## AIMP2 – Aminoacyl tRNA synthase complex-interacting multifunctional protein 2, Felis catus

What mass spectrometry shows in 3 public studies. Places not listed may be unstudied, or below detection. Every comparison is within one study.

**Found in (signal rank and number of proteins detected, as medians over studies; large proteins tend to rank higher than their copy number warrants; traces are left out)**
oocytes — rank 1100 of 3200 (1 study)
skeletal muscle — rank 1100 of 2100 (1 study)
renal cortex — rank 1500 of 2600 (1 study)